INPPL1 – Phosphatidylinositol 3,4,5-trisphosphate 5-phosphatase 2, Homo sapiens [O15357] (entries 1 to 219 of 658)

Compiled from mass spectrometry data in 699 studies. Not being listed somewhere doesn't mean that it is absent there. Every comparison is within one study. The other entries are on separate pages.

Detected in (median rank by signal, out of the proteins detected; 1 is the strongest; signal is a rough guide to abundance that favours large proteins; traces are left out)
  THP-1 macrophages (Homo sapiens with Vaccinia virus): rank 460 of 7200 (1 study)
  OVCAR-8 cells: rank 560 of 6000 (1 study)
  LM2 cells: rank 680 of 7400 (1 study)
  iPSC-derived retinal pigment epithelium: rank 690 of 7600 (1 study)
  D283 Med cells: rank 790 of 9600 (1 study)
  Huh7 xenograft tumor (Homo sapiens with Mus musculus): rank 630 of 4400 (1 study)
  blood platelets: rank 610 of 3700 (2 studies, 310 to 900)
  NCI-H929 cells: rank 950 of 8500 (1 study)
  MRC-5 cells (Homo sapiens with Simian adenovirus Y25 with Severe acute respiratory syndrome coronavirus 2): rank 850 of 5900 (1 study)
  MEL202 R625G-DEG cells: rank 1000 of 7900 (1 study)
  MCF7 and T47D cells: rank 1000 of 7400 (1 study)
  HFFF-TERT fibroblasts (Homo sapiens with Human betaherpesvirus 5): rank 1000 of 7000 (2 studies, 900 to 1100)
  renal proximal tubular epithelial cells: rank 1100 of 7500 (1 study)
  renal proximal tubular epithelial cells (Homo sapiens with BK polyomavirus): rank 1100 of 7500 (1 study)
  kidney tubular epithelial cells: rank 1200 of 9200 (1 study)
  A549 cells (Homo sapiens with Simian adenovirus Y25 with Severe acute respiratory syndrome coronavirus 2): rank 1100 of 6400 (1 study)
  fibroblasts (Homo sapiens with Murine respirovirus): rank 1200 of 7300 (1 study)
  HFFF-TERT fibroblasts (Homo sapiens with human cytomegalovirus): rank 1100 of 5800 (1 study)
  TEX cells: rank 1100 of 6800 (1 study)
  NCI-H838 cells: rank 800 of 3100 (1 study)
  MDA-MB-231-LM2 cells: rank 1100 of 5600 (1 study)
  iPSC-derived neuronal cells: rank 1300 of 7600 (1 study)
  TT cells: rank 1300 of 8100 (1 study)
  NALM-6 cells: rank 1400 of 8100 (1 study)
  MCF7-TR cells: rank 870 of 3100 (1 study)
  MNT-1 cells: rank 1200 of 5800 (2 studies, 480 to 1900)
  HFFF-TERT fibroblasts: rank 1300 of 6900 (2 studies, 1100 to 1500)
  THP-1 macrophages: rank 1100 of 4800 (8 studies, middle half 630 to 1800)
  cardiac microtissue: rank 910 of 3300 (1 study)
  lentoid bodies: rank 1500 of 8700 (1 study)
  HFFF2 cells: rank 1300 of 6700 (1 study)
  LM3 cells: rank 1200 of 5300 (1 study)
  HFFF-TERT fibroblasts (Homo sapiens with Vaccinia virus): rank 1400 of 6900 (2 studies, 1100 to 1600)
  1BR3-hTERT cells: rank 1400 of 7400 (1 study)
  midbrain organoids: rank 1300 of 6300 (1 study)
  MKL-1 cells (Homo sapiens with Merkel cell polyomavirus): rank 1100 of 3900 (1 study)
  TIG-3 cells: rank 1400 of 6700 (1 study)
  NCI-H1568 cells: rank 1500 of 7200 (1 study)
  RC-K8 cells: rank 1600 of 7800 (1 study)
  iPSC-derived astrocytes (Homo sapiens with JC polyomavirus): rank 1500 of 7600 (1 study)
  skeletal muscle: rank 1200 of 4600 (2 studies, 82 to 2400)
  SK-BR-3 cells: rank 1400 of 5700 (2 studies, 960 to 1800)
  HFFF2 cells (Homo sapiens with Human betaherpesvirus 5): rank 1500 of 6800 (1 study)
  KBM-7 cells: rank 1600 of 7500 (1 study)
  placenta barrier model: rank 1600 of 7000 (1 study)
  BT-474 cells: rank 1500 of 5800 (4 studies, 380 to 2800)
  GSC456 glioblastoma stem cells: rank 1600 of 7000 (1 study)
  iPSC-derived microglia: rank 1600 of 6700 (2 studies, 1400 to 1800)
  A549-hACE2 cells: rank 1600 of 6700 (1 study)
  bone marrow mesenchymal stem cells: rank 1600 of 7100 (1 study)
  U937 cells: rank 1600 of 6800 (2 studies, 940 to 2300)
  mesangial cells: rank 1600 of 6800 (1 study)
  THP-1 cells (Homo sapiens with Mycobacterium marinum): rank 1100 of 3100 (1 study)
  osteoblasts: rank 1700 of 7100 (1 study)
  iPSC-derived neural cells: rank 1800 of 8300 (1 study)
  giant cell tumor of bone cells: rank 1700 of 7000 (1 study)
  JJN-3 cells: rank 1800 of 8400 (1 study)
  A549-hACE2 cells (Homo sapiens with Severe acute respiratory syndrome coronavirus 2): rank 1700 of 6700 (1 study)
  SaOS-2 cells: rank 1500 of 5400 (2 studies, 1100 to 1900)
  bone marrow plasma cells: rank 1600 of 5900 (1 study)
  osteosarcoma cells: rank 1800 of 7100 (1 study)
  NCI-H660 cells: rank 2100 of 9500 (1 study)
  MDA-MB-468 cells: rank 1700 of 6700 (3 studies, 1200 to 1800)
  SKOV3-IP1 cells: rank 1700 of 6300 (1 study)
  fibroblasts: rank 1800 of 7000 (4 studies, 1200 to 4800)
  cancer cell lines: rank 1800 of 6900 (2 studies, 1700 to 1900)
  lung: rank 2100 of 9800 (2 studies, 2100 to 2200)
  retinal pigment epithelium: rank 1800 of 7100 (1 study)
  CHP-212 cells: rank 970 of 1900 (1 study)
  bone marrow stromal stem cells: rank 1300 of 3700 (1 study)
  MCF10A cells: rank 1900 of 7400 (3 studies, 1600 to 4100)
  Merkel cell carcinoma xenograft tumor (Homo sapiens with Mus musculus): rank 2300 of 11000 (1 study)
  T47D cells: rank 1700 of 5600 (5 studies, 690 to 3800)
  MRC-5 cells: rank 1500 of 4700 (2 studies, 870 to 2200)
  meibomian gland carcinoma cells: rank 1400 of 3800 (1 study)
  MD55A3 cells: rank 2000 of 7700 (1 study)
  BT-549 cells: rank 1900 of 7000 (3 studies, 1400 to 2000)
  foreskin fibroblasts: rank 1900 of 7200 (1 study)
  1321N1 cells: rank 2400 of 11000 (1 study)
  HEK293 Flp-In cells: rank 2100 of 8400 (1 study)
  THP-1 cells: rank 1600 of 4800 (17 studies, middle half 1300 to 2300)
  cervical squamous cell carcinoma cells: rank 1800 of 6300 (1 study)
  451Lu cells: rank 1400 of 4000 (1 study)
  urothelial cells: rank 2000 of 7500 (1 study)
  COR-L24 cells: rank 2100 of 8500 (1 study)
  low-grade serous ovarian cancer cells: rank 1400 of 3400 (1 study)
  OPM-2 cells: rank 2100 of 8100 (1 study)
  pancreatic tumor: rank 2100 of 8200 (2 studies, 1800 to 2400)
  OCI-Ly1 cells: rank 2100 of 7900 (1 study)
  SK-OV-3 cells: rank 1600 of 4400 (4 studies, 1200 to 2000)
  92-1 cells: rank 1300 of 2900 (1 study)
  urothelial cells (Homo sapiens with BK polyomavirus): rank 2100 of 7500 (1 study)
  mesenchymal stem cells: rank 1900 of 6300 (3 studies, 860 to 1900)
  THP-1 cells (Homo sapiens with Semliki Forest virus): rank 1700 of 4900 (1 study)
  hTERT RPE-1 cells: rank 2000 of 7100 (3 studies, 1300 to 2400)
  SNU-423 cells: rank 1900 of 6600 (1 study)
  ME-1 cells: rank 1800 of 5800 (1 study)
  myotubes: rank 1100 of 2100 (1 study)
  stem cell-derived cardiomyocyte aggregates: rank 1500 of 4000 (1 study)
  KURAMOCHI cells: rank 1700 of 5100 (1 study)
  Ewing sarcoma cells: rank 2100 of 7300 (1 study)
  platelets: rank 1500 of 3500 (4 studies, 1100 to 2200)
  MDA-MB-231 cells: rank 1900 of 5600 (24 studies, middle half 1100 to 3000)
  NIH:OVCAR-3 cells: rank 1700 of 4900 (1 study)
  A1847 cells: rank 1600 of 4400 (1 study)
  HCCLM3 cells: rank 1900 of 5800 (1 study)
  T24 cells: rank 2200 of 7700 (2 studies, 820 to 3600)
  A2780 cells: rank 2200 of 7300 (3 studies, 2000 to 2200)
  aortic smooth muscle cells: rank 1800 of 5300 (1 study)
  ARPE-19 cells: rank 2000 of 6600 (2 studies, 1400 to 2600)
  BJ-5ta cells: rank 2000 of 6400 (1 study)
  Hs 578T cells: rank 1900 of 5600 (2 studies, 630 to 3200)
  cholangiocytes: rank 2200 of 7500 (1 study)
  dental pulp stem cells: rank 1700 of 4400 (1 study)
  cancer-associated fibroblasts: rank 2100 of 6700 (2 studies, 1400 to 2900)
  RPE1 cells: rank 1700 of 4200 (2 studies, 1500 to 1900)
  A549 cells (Homo sapiens with Influenza A virus): rank 2400 of 8600 (3 studies, 2200 to 2900)
  synovial membrane: rank 2200 of 7000 (1 study)
  CHME3 cells: rank 1600 of 3800 (1 study)
  heart left ventricle: rank 2200 of 6800 (2 studies, 1800 to 2500)
  BJ fibroblasts: rank 1300 of 2500 (1 study)
  kidney tubules: rank 1900 of 5000 (1 study)
  embryoid bodies: rank 2200 of 7200 (1 study)
  peripheral blood mononuclear cells: rank 2100 of 6100 (4 studies, 1600 to 3100)
  low-grade serous ovarian carcinoma cell lines: rank 2000 of 5500 (1 study)
  NB1 cells: rank 2500 of 8300 (2 studies, 1200 to 3700)
  Mono-Mac-6 cells: rank 2100 of 6000 (1 study)
  LS180 cells: rank 2800 of 11000 (1 study)
  kidney tubulointerstitium: rank 2200 of 6800 (1 study)
  MCF-7 cells: rank 2100 of 5900 (23 studies, middle half 1400 to 2500)
  SUM159PT cells: rank 2100 of 6000 (4 studies, 850 to 3100)
  iPSC-derived dopaminergic neurons: rank 2600 of 8800 (1 study)
  RS4;11 cells: rank 2100 of 5800 (1 study)
  SK-MEL-28 cells: rank 2900 of 11000 (1 study)
  pancreatic cancer cells: rank 2200 of 6300 (3 studies, 1700 to 3600)
  coronary artery smooth muscle cells: rank 1700 of 3800 (1 study)
  Caco-2 cells (Homo sapiens with Severe acute respiratory syndrome coronavirus 2): rank 2000 of 5100 (4 studies, 770 to 2800)
  fibroblasts (Homo sapiens with human cytomegalovirus): rank 2200 of 6600 (1 study)
  SW1990 cells: rank 2300 of 7000 (1 study)
  bronchoalveolar lavage fluid: rank 1900 of 4600 (1 study)
  OCI-AML5 cells: rank 2100 of 5900 (1 study)
  OVSAHO cells: rank 2000 of 5000 (1 study)
  HEL cells: rank 2100 of 5500 (1 study)
  MM6 cells: rank 2200 of 5900 (1 study)
  iPSC-derived astrocytes: rank 2300 of 6800 (4 studies, 1700 to 2700)
  OCI-AML3 cells: rank 2000 of 5200 (2 studies, 2000 to 2100)
  iPSC-derived macrophages: rank 1900 of 4500 (4 studies, 1700 to 3100)
  U2OS cells: rank 2300 of 6600 (13 studies, middle half 2100 to 3100)
  QBI-293 cells: rank 2400 of 7000 (1 study)
  right atrium: rank 2100 of 5200 (2 studies, 1600 to 2600)
  WaGa cells (Homo sapiens with Merkel cell polyomavirus): rank 1900 of 4200 (1 study)
  melanoma: rank 2500 of 7400 (2 studies, 1800 to 3100)
  T-REx-293 cells: rank 2700 of 8900 (1 study)
  mammary epithelial and breast cancer cell lines: rank 1900 of 4300 (1 study)
  differentiated neural progenitor cells: rank 2200 of 5900 (1 study)
  SKM-1 cells: rank 2200 of 6000 (1 study)
  luminal progenitor cells: rank 2200 of 5800 (1 study)
  NCI-H292 cells: rank 2200 of 6000 (1 study)
  HEL92.1.7 cells: rank 2200 of 5800 (1 study)
  hepatic progenitor cells: rank 1700 of 3400 (1 study)
  SeAx cells: rank 1700 of 3500 (1 study)
  A-498 cells: rank 2500 of 7400 (1 study)
  dermal microvascular endothelial cells: rank 2400 of 6700 (2 studies, 1800 to 3000)
  NB4 cells: rank 2100 of 4900 (2 studies, 1900 to 2300)
  WM239A cells: rank 2500 of 7200 (1 study)
  hESC-derived organoids: rank 2500 of 7200 (1 study)
  cortical organoids: rank 2100 of 4900 (2 studies, 1700 to 2500)
  skin fibroblasts: rank 2100 of 4900 (4 studies, 1200 to 3500)
  HEK293A cells: rank 2000 of 4400 (1 study)
  articular chondrocytes: rank 2500 of 7200 (1 study)
  iPSC-derived cardioids: rank 2000 of 4600 (1 study)
  DAOY cells: rank 2300 of 5900 (2 studies, 1000 to 3600)
  tumor: rank 2400 of 6200 (1 study)
  cultured cancer cells: rank 2800 of 8300 (1 study)
  ML-2 cells: rank 2300 of 5800 (1 study)
  MEG-01 cells: rank 2600 of 7300 (2 studies, 1700 to 3500)
  hepatic stellate cells: rank 2400 of 6400 (1 study)
  VL-17A cells: rank 2400 of 6100 (1 study)
  diffuse intrinsic pontine glioma cells: rank 1800 of 3300 (1 study)
  MM.1S cells: rank 2400 of 5900 (7 studies, 940 to 3500)
  iPSC-derived cardiomyocytes: rank 2400 of 6200 (3 studies, 2100 to 3700)
  PSN1 cells: rank 2900 of 8900 (1 study)
  K029A cells: rank 2500 of 6600 (1 study)
  iPSC-derived myoblasts: rank 2400 of 5700 (1 study)
  Mast97 cells: rank 2900 of 8700 (1 study)
  SNU-C5 cells (Homo sapiens with Escherichia coli): rank 3000 of 9100 (1 study)
  left ventricle: rank 2500 of 6200 (3 studies, 2400 to 3100)
  UPMD2 cells: rank 1800 of 3200 (1 study)
  U251 cells: rank 2600 of 6600 (2 studies, 2200 to 2900)
  AGS cells: rank 2500 of 6400 (2 studies, 2400 to 2700)
  monocyte-derived macrophages: rank 2400 of 5800 (5 studies, 1400 to 4700)
  soleus muscle: rank 2400 of 5800 (1 study)
  LX-2 cells: rank 2700 of 7300 (2 studies, 2600 to 2900)
  H441 cells: rank 2800 of 7700 (2 studies, 2100 to 3500)
  circulating osteoprogenitor cells: rank 1700 of 2900 (1 study)
  sperm: rank 2600 of 6800 (2 studies, 2000 to 3300)
  HT-1080 cells: rank 3000 of 8500 (2 studies, 2900 to 3100)
  KG-1a cells: rank 2500 of 6000 (1 study)
  breast tumor: rank 2200 of 4900 (3 studies, 1600 to 2500)
  Kasumi-1 cells: rank 2200 of 4500 (3 studies, 2100 to 2500)
  U1 cells (Homo sapiens with Human immunodeficiency virus 1): rank 2600 of 6400 (1 study)
  HAP1 cells: rank 2700 of 7100 (10 studies, middle half 2400 to 3100)
  Huh7 cells (Homo sapiens with MERS coronavirus): rank 2700 of 6900 (1 study)
  intermediate monocytes: rank 2100 of 4100 (1 study)
  OCI-AML2 cells: rank 2400 of 5200 (2 studies, 2300 to 2500)
  choroid plexus organoids: rank 2600 of 6300 (1 study)
  SK-MEL-147 cells: rank 2900 of 8000 (1 study)
  AsPC-1 cells: rank 2400 of 5300 (2 studies, 2100 to 2700)
  Calu-3 cells (Homo sapiens with Severe acute respiratory syndrome coronavirus 2): rank 2900 of 7400 (4 studies, 1700 to 4700)
  MAST109 cells: rank 3100 of 8700 (1 study)
  JHOC-5 cells: rank 2800 of 6900 (2 studies, 2600 to 2900)
  SNU-387 cells: rank 2600 of 6300 (2 studies, 2300 to 2900)
  H9 embryonic stem cells: rank 2300 of 4600 (1 study)
  K562 cells: rank 2700 of 6500 (18 studies, middle half 2300 to 3400)
  cartilage chondrocytes: rank 1900 of 3100 (1 study)
  monocytes: rank 2100 of 3900 (1 study)
  GAMG cells: rank 2800 of 7000 (2 studies, 2800 to 2900)
  CD34+ hematopoietic stem/progenitor cells: rank 2800 of 7000 (1 study)
  blood: rank 2000 of 3400 (1 study)